Serum metabolites of tamoxifen-treated wild-type mice, negative-ion LC-MS

Serum was taken by cardiac puncture from adult wild-type littermates that carried only the Scgb1a1-CreER transgene and had received five daily tamoxifen injections, six or twelve weeks before collection. These animals serve as controls for a lung-cancer cachexia model. Small polar and acidic metabolites were extracted with cold methanol, acetonitrile and water and measured by reversed-phase LC-MS in negative ion mode.

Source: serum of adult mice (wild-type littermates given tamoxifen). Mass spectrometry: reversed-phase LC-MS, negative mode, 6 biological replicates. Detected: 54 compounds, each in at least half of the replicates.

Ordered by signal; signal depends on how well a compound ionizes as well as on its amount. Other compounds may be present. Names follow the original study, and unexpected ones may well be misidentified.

| molecule | found in |
| --- | --- |
| Palmitic acid | 6/6 |
| Stearic acid | 6/6 |
| FA 18:1 | 6/6 |
| Citric acid | 6/6 |
| Linoleic acid | 6/6 |
| Ascorbic acid | 6/6 |
| FA 16:1 | 6/6 |
| Docosahexaenoic acid | 6/6 |
| Glucose | 6/6 |
| Arachidonic acid | 6/6 |
| Glycerol 3-phosphate | 6/6 |
| alpha-Linolenic acid | 6/6 |
| Myristic acid | 6/6 |
| Dehydroascorbic acid | 6/6 |
| S-Glutathionylcysteine | 6/6 |
| Ribose 1-phosphate | 6/6 |
| EPA | 6/6 |
| Pyrophosphate | 6/6 |
| Pelargonic acid | 6/6 |
| Glucose 6-phosphate | 6/6 |
| Dihomo-gamma-linolenic acid | 6/6 |
| Docosapentaenoic acid | 6/6 |
| Capric acid | 6/6 |
| Lauric acid | 6/6 |
| Dodecanedioic acid | 6/6 |
| Glutathione disulfide | 6/6 |
| UMP | 3/6 |
| 3-Sulfocatechol | 6/6 |
| Glyceraldehyde 3-phosphate or Dihydroxyacetone phosphate | 6/6 |
| N-Acetylneuraminic acid | 6/6 |
| N-Glycolylneuraminic acid | 6/6 |
| FA 14:1 | 6/6 |
| Cytidine | 6/6 |
| 2-Phosphoglyceric acid or 3-Phosphoglyceric acid | 6/6 |
| IMP | 3/6 |
| Pantothenic acid | 6/6 |
| Inosine | 6/6 |
| Mannitol | 6/6 |
| Rhamnose | 6/6 |
| Cysteinesulfinic acid | 6/6 |
| ADP-ribose | 6/6 |
| Indolepyruvic acid | 6/6 |
| Erythrose 4-phosphate | 6/6 |
| Sedoheptulose 1-phosphate | 6/6 |
| gamma-Glutamyltaurine | 6/6 |
| Glucosamine 1-phosphate | 6/6 |
| Argininosuccinic acid | 6/6 |
| CMP-N-acetylneuraminic acid | 6/6 |
| N-Acetylcitrulline | 6/6 |
| Maltose | 6/6 |
| gamma-Oxalocrotonic acid | 6/6 |
| Pyridoxal | 6/6 |
| 2',3'-Cyclic CMP | 6/6 |
| Indole-3-acetic acid | 6/6 |

Free fatty acids dominate the list, led by palmitic, stearic, oleic and linoleic acids, alongside citrate and ascorbate, as expected for the anion-forming fraction of serum. Mannitol and rhamnose are most likely of dietary or gut microbial origin.